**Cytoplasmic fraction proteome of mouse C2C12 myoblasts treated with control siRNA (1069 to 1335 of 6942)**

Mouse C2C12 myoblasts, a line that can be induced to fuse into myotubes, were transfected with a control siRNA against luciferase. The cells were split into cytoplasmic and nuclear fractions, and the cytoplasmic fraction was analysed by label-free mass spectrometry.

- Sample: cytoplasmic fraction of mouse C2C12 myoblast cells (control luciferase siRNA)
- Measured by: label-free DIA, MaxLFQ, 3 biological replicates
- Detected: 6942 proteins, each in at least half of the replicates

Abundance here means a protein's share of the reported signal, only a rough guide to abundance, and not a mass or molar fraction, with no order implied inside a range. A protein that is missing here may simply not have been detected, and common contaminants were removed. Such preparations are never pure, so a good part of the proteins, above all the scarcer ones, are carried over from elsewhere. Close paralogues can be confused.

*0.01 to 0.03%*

| Gene name | Protein | Usual location |
| --- | --- | --- |
| 4931406C07Rik | RIKEN cDNA 4931406C07 gene |  |
| Abi1 | Abl interactor 1 | cytoplasm and nucleus |
| Abracl | Costars family protein ABRACL |  |
| Acad9 | Complex I assembly factor ACAD9, mitochondrial | mitochondrion |
| Aco1 | Cytoplasmic aconitate hydratase | cytoplasm and cytosol |
| Acot13 | Acyl-coenzyme A thioesterase 13 | cytoplasm and cytosol |
| Actbl2 | Beta-actin-like protein 2 | cytoplasm and cytoskeleton |
| Actr1b | Beta-centractin | cytoplasm and cytoskeleton |
| Adprh | ADP-ribosylhydrolase ARH1 |  |
| Ahsa2 | Activator of 90 kDa heat shock protein ATPase homolog 2 |  |
| Akap9 | A-kinase anchor protein 9 |  |
| Akr7a2 | Aflatoxin B1 aldehyde reductase member 2 | mitochondrion and Golgi |
| Aldh3a2 | Aldehyde dehydrogenase family 3 member A2 | membrane and microsome membrane |
| Ampd2 | AMP deaminase 2 |  |
| Anapc2 | Anaphase-promoting complex subunit 2 |  |
| Ap3b1 | AP-3 complex subunit beta-1 | cytoplasmic vesicle and clathrin-coated vesicle membrane |
| Ap3d1 | AP-3 complex subunit delta-1 | cytoplasm and Golgi |
| Arf6 | ADP-ribosylation factor 6 | cytoplasm and cytosol |
| Arglu1 | Arginine and glutamate-rich protein 1 | nucleus and chromosome |
| Arl2 | ADP-ribosylation factor-like protein 2 | mitochondrion and cytoplasm |
| Atox1 | Copper transport protein ATOX1 |  |
| Atp1b1 | Sodium/potassium-transporting ATPase subunit beta-1 | cell membrane and apical cell membrane |
| Atp5pd | ATP synthase peripheral stalk subunit d, mitochondrial | mitochondrion |
| Atp6v1b2 | V-type proton ATPase subunit B, brain isoform | apical cell membrane and melanosome |
| Atp6v1c1 | V-type proton ATPase subunit C 1 | cytoplasmic vesicle and secretory vesicle |
| Atp6v1e1 | V-type proton ATPase subunit E 1 | apical cell membrane and cytoplasmic vesicle |
| Atxn2l | Ataxin-2-like protein | membrane and cytoplasm |
| Banf1 | Barrier-to-autointegration factor | nucleus and chromosome |
| Bcap31 | B-cell receptor-associated protein 31 | endoplasmic reticulum |
| Bcar1 | Breast cancer anti-estrogen resistance protein 1 | cell junction and focal adhesion |
| Bri3bp | BRI3-binding protein | mitochondrion |
| Btf3l4 | Transcription factor BTF3 homolog 4 |  |
| Cab39 | Calcium-binding protein 39 | cytoplasm |
| Cab39l | Calcium-binding protein 39-like |  |
| Cbr3 | Carbonyl reductase [NADPH] 3 | cytoplasm |
| Ccar1 | Cell division cycle and apoptosis regulator protein 1 | cytoplasm and perinuclear region |
| Ccdc22 | Coiled-coil domain-containing protein 22 | endosome and cytoplasm |
| Ccdc6 | Coiled-coil domain-containing protein 6 | cytoplasm and cytoskeleton |
| Cd44 | CD44 antigen | cell membrane and cell projection |
| Cda | Cytidine deaminase |  |
| Cdk2 | Cyclin-dependent kinase 2 | cytoplasm and cytoskeleton |
| Cfap20 | Cilia- and flagella-associated protein 20 | nucleus and cytoplasm |
| Chordc1 | Cysteine and histidine-rich domain-containing protein 1 |  |
| Cisd2 | CDGSH iron-sulfur domain-containing protein 2 | endoplasmic reticulum and mitochondrion |
| Clint1 | Clathrin interactor 1 | cytoplasm and perinuclear region |
| Cluh | Clustered mitochondria protein homolog | cytoplasm and cytoplasmic granule |
| Cobll1 | Cordon-bleu protein-like 1 |  |
| Col6a3 | Collagen, type VI, alpha 3 |  |
| Colgalt1 | Procollagen galactosyltransferase 1 | endoplasmic reticulum |
| Commd2 | COMM domain-containing protein 2 | cytoplasm |
| Cope | Coatomer subunit epsilon | cytoplasm and Golgi |
| Cops5 | COP9 signalosome complex subunit 5 | cytoplasm and cytosol |
| Cops6 | COP9 signalosome complex subunit 6 | cytoplasm and nucleus |
| Crkl | Crk-like protein |  |
| Cryz | Quinone oxidoreductase | cytoplasm |
| Ctc1 | CST complex subunit CTC1 | nucleus and chromosome |
| Ctps2 | CTP synthase 2 |  |
| Cul2 | Cullin-2 | nucleus |
| Cul3 | Cullin-3 | nucleus and Golgi |
| Cul4b | Cullin-4B | cytoplasm and nucleus |
| Cycs | Cytochrome c, somatic | mitochondrion |
| Dctn4 | Dynactin subunit 4 | cytoplasm and cytoskeleton |
| Ddah2 | Putative hydrolase DDAH2 | cytoplasm and mitochondrion |
| Ddt | D-dopachrome decarboxylase | cytoplasm |
| Denr | Density-regulated protein | cytoplasm |
| Dhrs1 | Dehydrogenase/reductase SDR family member 1 | endoplasmic reticulum |
| Dhx15 | ATP-dependent RNA helicase DHX15 | nucleus and nucleolus |
| Dis3 | Exosome complex exonuclease RRP44 | cytoplasm and nucleus |
| Dnaaf5 | Dynein axonemal assembly factor 5 | cytoplasm and cytoplasmic granule |
| Dnajb1 | DnaJ homolog subfamily B member 1 | cytoplasm and nucleus |
| Dnajb11 | DnaJ homolog subfamily B member 11 | endoplasmic reticulum |
| Dnajc8 | DnaJ homolog subfamily C member 8 | nucleus |
| Dnm1 | Dynamin-1 | cell membrane and membrane |
| Dnm3 | Dynamin-3 | cytoplasm and cytoskeleton |
| Dock7 | Dedicator of cytokinesis protein 7 | cell projection and axon |
| Dut | Deoxyuridine 5'-triphosphate nucleotidohydrolase | nucleus |
| Dync1i2 | Cytoplasmic dynein 1 intermediate chain 2 | cytoplasm and cytoskeleton |
| Ecm1 | Extracellular matrix protein 1 | secreted and extracellular space |
| Ecpas | Proteasome adapter and scaffold protein ECM29 | endoplasmic reticulum and endosome |
| Ehd2 | EH domain-containing protein 2 | cell membrane and membrane |
| Eif4a3 | Eukaryotic initiation factor 4A-III | nucleus and cytoplasm |
| Eif4g2 | Eukaryotic translation initiation factor 4 gamma 2 |  |
| Elob | Elongin-B | nucleus |
| Elp1 | Elongator complex protein 1 | cytoplasm and nucleus |
| Enoph1 | Enolase-phosphatase E1 | cytoplasm and nucleus |
| Epb41l3 | Band 4.1-like protein 3 | cytoplasm and cytoskeleton |
| Eppk1 | Epiplakin |  |
| Eps8 | Epidermal growth factor receptor kinase substrate 8 | cytoplasm and cell cortex |
| Ergic1 | Endoplasmic reticulum-Golgi intermediate compartment protein 1 | endoplasmic reticulum and Golgi |
| Erp44 | Endoplasmic reticulum resident protein 44 | endoplasmic reticulum |
| Faf2 | FAS-associated factor 2 | cytoplasm and lipid droplet |
| Far1 | Fatty acyl-CoA reductase 1 | peroxisome |
| Farp1 | FERM, ARHGEF and pleckstrin domain-containing protein 1 | cell membrane and synapse |
| Fermt2 | Fermitin family homolog 2 | cytoplasm and cell cortex |
| Fubp3 | Far upstream element (FUSE)-binding protein 3 |  |
| Gaa | Lysosomal alpha-glucosidase | lysosome |
| Galnt1 | Polypeptide N-acetylgalactosaminyltransferase 1 | Golgi and secreted |
| Gatm | Glycine amidinotransferase, mitochondrial | mitochondrion |
| Gba1 | Lysosomal acid glucosylceramidase | lysosome |
| Gclc | Glutamate--cysteine ligase catalytic subunit |  |
| Gclm | Glutamate--cysteine ligase regulatory subunit |  |
| Gfm1 | Elongation factor G, mitochondrial | mitochondrion |
| Gfus | GDP-L-fucose synthase |  |
| Glmp | Glycosylated lysosomal membrane protein | lysosome |
| Gmds | GDP-mannose 4,6 dehydratase |  |
| Gmfb | Glia maturation factor beta |  |
| Gnas | Guanine nucleotide-binding protein G(s) subunit alpha isoforms short | cell membrane |
| Gnl1 | Guanine nucleotide-binding protein-like 1 |  |
| Gnpda1 | Glucosamine-6-phosphate deaminase 1 | cytoplasm |
| Gpx8 | Probable glutathione peroxidase 8 | membrane |
| Grpel1 | GrpE protein homolog 1, mitochondrial | mitochondrion |
| Gsdmd | Gasdermin-D | cytoplasm and cytosol |
| Gsr | Glutathione reductase, mitochondrial | mitochondrion and cytoplasm |
| Gtf2i | General transcription factor II-I | cytoplasm and nucleus |
| Hdac1 | Histone deacetylase 1 | nucleus |
| Hmga1 | High mobility group protein HMG-I/HMG-Y | nucleus and chromosome |
| Hmgcs1 | Hydroxymethylglutaryl-CoA synthase, cytoplasmic | cytoplasm |
| Hmox2 | Heme oxygenase 2 | microsome membrane and endoplasmic reticulum |
| Hnrnpdl | Heterogeneous nuclear ribonucleoprotein D-like | nucleus and cytoplasm |
| Hnrnph2 | Heterogeneous nuclear ribonucleoprotein H2 | nucleus and nucleoplasm |
| Hspa13 | Heat shock 70 kDa protein 13 | microsome and endoplasmic reticulum |
| Iars2 | Isoleucine--tRNA ligase, mitochondrial | mitochondrion |
| Idh3g | Isocitrate dehydrogenase [NAD] subunit gamma 1, mitochondrial | mitochondrion |
| Inf2 | Inverted formin-2 | cytoplasm and perinuclear region |
| Irf2bpl | Probable E3 ubiquitin-protein ligase IRF2BPL | nucleus |
| Itga5 | Integrin alpha-5 | cell membrane and cell junction |
| Klc2 | Kinesin light chain 2 | cytoplasm and cytoskeleton |
| Kpna6 | Importin subunit alpha-7 | cytoplasm |
| Kras | GTPase KRas | cell membrane and endomembrane system |
| Lactb2 | Endoribonuclease LACTB2 | mitochondrion |
| Lamtor3 | Ragulator complex protein LAMTOR3 | late endosome membrane |
| Larp1 | La-related protein 1 | cytoplasm and cytoplasmic granule |
| Larp4 | La-related protein 4 | cytoplasm and stress granule |
| Ldah | Lipid droplet-associated hydrolase | lipid droplet and endoplasmic reticulum |
| Lmf2 | Lipase maturation factor 2 | endoplasmic reticulum |
| Lnpep | Leucyl-cystinyl aminopeptidase | cell membrane and endomembrane system |
| Lpp | Lipoma-preferred partner homolog | nucleus and cytoplasm |
| Lrrfip1 | Leucine-rich repeat flightless-interacting protein 1 | nucleus and cytoplasm |
| Lypla1 | Acyl-protein thioesterase 1 | cytoplasm and cell membrane |
| M6pr | Cation-dependent mannose-6-phosphate receptor | lysosome |
| Macf1 | Microtubule-actin cross-linking factor 1, isoforms 1/2/3/4 | cytoplasm and cytoskeleton |
| Manf | Mesencephalic astrocyte-derived neurotrophic factor | secreted and endoplasmic reticulum |
| Map2k1 | Dual specificity mitogen-activated protein kinase kinase 1 | cytoplasm and cytoskeleton |
| Map3k20 | Mitogen-activated protein kinase kinase kinase 20 | cytoplasm and nucleus |
| Map7d1 | MAP7 domain-containing protein 1 | cytoplasm and cytoskeleton |
| Mat2b | Methionine adenosyltransferase 2 subunit beta |  |
| Memo1 | Protein MEMO1 |  |
| Mfge8 | Lactadherin | membrane and secreted |
| Mical1 | [F-actin]-monooxygenase MICAL1 | cytoplasm and cytoskeleton |
| Mob4 | MOB-like protein phocein | cytoplasm and perinuclear region |
| Mrpl38 | Large ribosomal subunit protein mL38 | mitochondrion |
| Mrpl40 | Large ribosomal subunit protein mL40 | mitochondrion |
| Mrto4 | mRNA turnover protein 4 homolog | nucleus and nucleolus |
| Mtco2 | Cytochrome c oxidase subunit 2 | mitochondrion |
| Mtor | Serine/threonine-protein kinase mTOR | lysosome and endoplasmic reticulum |
| Naa10 | N-alpha-acetyltransferase 10 | cytoplasm and nucleus |
| Nab2 | NGFI-A-binding protein 2 | nucleus |
| Nae1 | NEDD8-activating enzyme E1 regulatory subunit | cell membrane |
| Nagk | N-acetyl-D-glucosamine kinase |  |
| Ncapd2 | Condensin complex subunit 1 | nucleus and cytoplasm |
| Ncaph | Condensin complex subunit 2 | nucleus and cytoplasm |
| Ncln | BOS complex subunit NCLN | endoplasmic reticulum |
| Ncstn | Nicastrin | membrane and cytoplasmic vesicle membrane |
| Ndufa10 | NADH dehydrogenase [ubiquinone] 1 alpha subcomplex subunit 10, mitochondrial | mitochondrion |
| Ndufs8 | NADH dehydrogenase [ubiquinone] iron-sulfur protein 8, mitochondrial | mitochondrion |
| Nmral1 | NmrA-like family domain-containing protein 1 | cytoplasm and perinuclear region |
| Nomo1 | BOS complex subunit NOMO1 | endoplasmic reticulum |
| Nptn | Neuroplastin | cell membrane and postsynaptic density |
| Nt5c3b | 7-methylguanosine phosphate-specific 5'-nucleotidase | cytoplasm |
| Nt5dc2 | 5'-nucleotidase domain-containing 2 |  |
| Nubp2 | Cytosolic Fe-S cluster assembly factor NUBP2 | nucleus and cytoplasm |
| Nucb1 | Nucleobindin-1 | Golgi and cytoplasm |
| Nucb2 | Nucleobindin-2 | cytoplasm and perikaryon |
| Osbpl11 | Oxysterol-binding protein-related protein 11 | late endosome membrane and Golgi |
| Otub1 | Ubiquitin thioesterase OTUB1 | cytoplasm |
| Oxsr1 | Serine/threonine-protein kinase OSR1 | cytoplasm |
| Parva | Alpha-parvin | cell junction and focal adhesion |
| Pcolce | Procollagen C-endopeptidase enhancer 1 | secreted |
| Pcyox1l | Prenylcysteine oxidase 1-like | secreted |
| Pdcd10 | Programmed cell death protein 10 | cytoplasm and Golgi |
| Pdlim4 | PDZ and LIM domain protein 4 | cytoplasm and cytoskeleton |
| Pdxdc1 | Pyridoxal-dependent decarboxylase domain-containing protein 1 |  |
| Pfas | Phosphoribosylformylglycinamidine synthase | cytoplasm |
| Pfkm | ATP-dependent 6-phosphofructokinase, muscle type | cytoplasm and cell projection |
| Pgp | Glycerol-3-phosphate phosphatase |  |
| Pgrmc2 | Membrane-associated progesterone receptor component 2 | membrane and nucleus |
| Pin1 | Peptidyl-prolyl cis-trans isomerase NIMA-interacting 1 | nucleus and cytoplasm |
| Plaa | Phospholipase A-2-activating protein | nucleus and cytoplasm |
| Plcl2 | Inactive phospholipase C-like protein 2 | cytoplasm |
| Plod1 | Procollagen-lysine,2-oxoglutarate 5-dioxygenase 1 | rough endoplasmic reticulum membrane |
| Plod3 | Multifunctional procollagen lysine hydroxylase and glycosyltransferase LH3 | rough endoplasmic reticulum and endoplasmic reticulum |
| Plxnb2 | Plexin-B2 | cell membrane |
| Pofut1 | GDP-fucose protein O-fucosyltransferase 1 | endoplasmic reticulum |
| Polr2c | DNA-directed RNA polymerase II subunit RPB3 | nucleus |
| Ppfibp1 | Liprin-beta-1 | cytoplasm and cell cortex |
| Ppp1r12a | Protein phosphatase 1 regulatory subunit 12A | cytoplasm and cytoskeleton |
| Ppp3cb | Serine/threonine-protein phosphatase 2B catalytic subunit beta isoform | cytoplasm |
| Ppp6c | Serine/threonine-protein phosphatase 6 catalytic subunit | mitochondrion and cytoplasm |
| Prkar2b | cAMP-dependent protein kinase type II-beta regulatory subunit | cytoplasm and cell membrane |
| Prps1 | Ribose-phosphate pyrophosphokinase 1 |  |
| Prpsap1 | Phosphoribosyl pyrophosphate synthase-associated protein 1 |  |
| Prrc2c | Protein PRRC2C | cytoplasm and stress granule |
| Psmb3 | Proteasome subunit beta type-3 | cytoplasm and nucleus |
| Psmd9 | 26S proteasome non-ATPase regulatory subunit 9 |  |
| Psph | Phosphoserine phosphatase | cytoplasm and cytosol |
| Ptpn11 | Tyrosine-protein phosphatase non-receptor type 11 | cytoplasm |
| Ptpn12 | Tyrosine-protein phosphatase non-receptor type 12 | cytoplasm and cell junction |
| Rab21 | Ras-related protein Rab-21 | endoplasmic reticulum and Golgi |
| Rab9a | Ras-related protein Rab-9A | cell membrane and endoplasmic reticulum |
| Rad23a | UV excision repair protein RAD23 homolog A | nucleus |
| Rad23b | UV excision repair protein RAD23 homolog B | nucleus and cytoplasm |
| Rcn2 | Reticulocalbin-2 | endoplasmic reticulum |
| Rer1 | Protein RER1 | Golgi |
| Rexo2 | Oligoribonuclease, mitochondrial | mitochondrion and cytoplasm |
| Rheb | GTP-binding protein Rheb | endomembrane system and lysosome |
| Rpl38 | Large ribosomal subunit protein eL38 | cytoplasm |
| Rwdd1 | RWD domain-containing protein 1 |  |
| Sacm1l | Phosphatidylinositol-3-phosphatase SAC1 | endoplasmic reticulum and Golgi |
| Sae1 | SUMO-activating enzyme subunit 1 | nucleus |
| Scfd1 | Sec1 family domain-containing protein 1 | cytoplasm and endoplasmic reticulum |
| Sec23ip | SEC23-interacting protein | cytoplasmic vesicle and copii-coated vesicle membrane |
| Sec61b | Protein transport protein Sec61 subunit beta | endoplasmic reticulum |
| Sephs1 | Selenide, water dikinase 1 | cell membrane and nucleus |
| Septin4 | Septin-4 | cytoplasm and cell projection |
| Slc16a1 | Monocarboxylate transporter 1 | cell membrane and basolateral cell membrane |
| Slc25a24 | Mitochondrial adenyl nucleotide antiporter SLC25A24 | mitochondrion |
| Slc29a1 | Equilibrative nucleoside transporter 1 | basolateral cell membrane and apical cell membrane |
| Slc2a1 | Solute carrier family 2, facilitated glucose transporter member 1 | cell membrane and photoreceptor inner segment |
| Snrnp70 | U1 small nuclear ribonucleoprotein 70 kDa | nucleus and nucleoplasm |
| Snx6 | Sorting nexin-6 | early endosome membrane and cytoplasmic vesicle |
| Sord | Sorbitol dehydrogenase | mitochondrion and cell projection |
| Spcs2 | Signal peptidase complex subunit 2 | endoplasmic reticulum |
| Spcs3 | Signal peptidase complex subunit 3 | endoplasmic reticulum |
| Sqstm1 | Sequestosome-1 | cytoplasmic vesicle and autophagosome |
| Srp14 | Signal recognition particle 14 kDa protein | cytoplasm |
| Srp54 | Signal recognition particle subunit SRP54 | nucleus and cytoplasm |
| Srrt | Serrate RNA effector molecule homolog | nucleus and nucleoplasm |
| Steap3 | Metalloreductase STEAP3 | endosome membrane |
| Stk24 | Serine/threonine-protein kinase 24 | cytoplasm and nucleus |
| Stoml2 | Stomatin-like protein 2, mitochondrial | cell membrane and mitochondrion |
| Strn3 | Striatin-3 | cytoplasm and membrane |
| Suclg1 | Succinate--CoA ligase [ADP/GDP-forming] subunit alpha, mitochondrial | mitochondrion |
| Surf4 | Surfeit locus protein 4 | endoplasmic reticulum and Golgi |
| Sytl2 | Synaptotagmin-like protein 2 | melanosome membrane and cell membrane |
| Tbc1d15 | TBC1 domain family member 15 | cytoplasm |
| Tbcd | Tubulin-specific chaperone D | cell junction and tight junction |
| Thbs1 | Thrombospondin-1 | secreted and cell surface |
| Thumpd1 | THUMP domain-containing protein 1 |  |
| Timm50 | Mitochondrial import inner membrane translocase subunit TIM50 | mitochondrion |
| Tmem165 | Putative divalent cation/proton antiporter TMEM165 | Golgi |
| Tmx1 | Thioredoxin-related transmembrane protein 1 | endoplasmic reticulum and mitochondrion |
| Tor1aip1 | Torsin-1A-interacting protein 1 | nucleus |
| Trip13 | Pachytene checkpoint protein 2 homolog |  |
| Txndc9 | Thioredoxin domain-containing protein 9 | cytoplasm and nucleus |
| Tyms | Thymidylate synthase | nucleus and cytoplasm |
| Ubap2 | Ubiquitin-associated protein 2 | nucleus and chromosome |
| Ube2i | SUMO-conjugating enzyme UBC9 | nucleus and cytoplasm |
| Ube2k | Ubiquitin-conjugating enzyme E2 K | cytoplasm |
| Vdac2 | Non-selective voltage-gated ion channel VDAC2 | mitochondrion and membrane |
| Vdac3 | Non-selective voltage-gated ion channel VDAC3 | mitochondrion and membrane |
| Wls | Protein wntless homolog | Golgi and cytoplasmic vesicle membrane |
| Xpo5 | Exportin-5 | nucleus and cytoplasm |
| Xrcc6 | X-ray repair cross-complementing protein 6 | nucleus and chromosome |
| Ykt6 | Synaptobrevin homolog YKT6 | cytoplasm and cytosol |
| Zc3h15 | Zinc finger CCCH domain-containing protein 15 | cytoplasm and nucleus |
| Zfyve16 | Zinc finger FYVE domain-containing protein 16 | cytoplasm and early endosome membrane |
| Zmpste24 | CAAX prenyl protease 1 homolog | endoplasmic reticulum and nucleus |